**LOC100776780 – Glycylpeptide N-tetradecanoyltransferase, Glycine max**

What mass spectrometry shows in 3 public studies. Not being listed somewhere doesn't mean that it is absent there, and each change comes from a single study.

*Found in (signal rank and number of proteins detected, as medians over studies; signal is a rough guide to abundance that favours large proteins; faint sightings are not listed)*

  root; rank 1500 of 5500 (1 study)
  alternative protein food; rank 2500 of 4300 (1 study)
  leaf; rank 4500 of 7200 (1 study)